# Serine/threonine protein kinase, putative (PF3D7_1450000), Plasmodium falciparum [Q8IKX5]

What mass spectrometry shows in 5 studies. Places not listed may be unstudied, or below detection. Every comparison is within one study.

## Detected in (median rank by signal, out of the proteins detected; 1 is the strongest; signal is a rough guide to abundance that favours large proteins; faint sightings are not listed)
• cultured cells (Plasmodium falciparum with Homo sapiens) | no. 820 of 2500 (1 study)
• gametocytes | no. 1500 of 4300 (1 study)
• cultured cells | no. 2400 of 3800 (2 studies, 2300 to 2500)
• asexual blood stage (Plasmodium falciparum with Homo sapiens) | no. 3200 of 5900 (1 study)

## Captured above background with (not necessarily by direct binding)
• PhIL1-BirA-GFP with biotin vs wild-type 3D7 with biotin [streptavidin pull-downs from Plasmodium falciparum PfPhIL1-BirA-GFP blood-stage parasites vs streptavidin pull-downs from Plasmodium falciparum 3D7 blood-stage parasites]: 11-fold (n=2)